## Host proteins co-purifying with HA-tagged HCV p7 in human Huh-7.5 hepatoma cells (IP buffer)

p7 is a small hepatitis C virus membrane protein that forms ion channels and is required for assembly and release of infectious particles; it is cut from the viral polyprotein next to E2 by host signal peptidase. Huh-7.5 cells were transfected with RNA of a functional Jc1 virus carrying a double HA tag in p7, and p7 complexes were captured with anti-HA antibody 48 hours later. Pull-downs from cells carrying untagged Jc1 served as the control.

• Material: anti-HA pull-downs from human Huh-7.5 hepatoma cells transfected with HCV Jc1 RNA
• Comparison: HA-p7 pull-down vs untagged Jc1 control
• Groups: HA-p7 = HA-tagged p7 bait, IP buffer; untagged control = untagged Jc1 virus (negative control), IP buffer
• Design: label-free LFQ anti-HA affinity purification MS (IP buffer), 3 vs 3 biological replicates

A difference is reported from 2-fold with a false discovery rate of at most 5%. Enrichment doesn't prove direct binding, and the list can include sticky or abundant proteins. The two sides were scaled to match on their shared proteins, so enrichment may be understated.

Of 1928 proteins compared, 3 were enriched.

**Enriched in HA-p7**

| gene | accession | name | factor | replicates agreeing |
| --- | --- | --- | --- | --- |
| SEC11A | P67812 | Signal peptidase complex catalytic subunit SEC11A | 390x | 3/3 |
| SPCS2 | Q15005 | Signal peptidase complex subunit 2 | 280x | 3/3 |
| PON2 | Q15165 | Serum paraoxonase/arylesterase 2 | 14x | 3/3 |

The two strongest hits, SEC11A and SPCS2, are catalytic and accessory subunits of the ER signal peptidase complex, the enzyme that processes the E2-p7 and p7-NS2 junctions. Peptides of SEC11A cannot be fully separated from its paralogue SEC11B, so either or both may be present. The tagged p7 also co-purifies E2, so part of this set may reflect E2-containing complexes.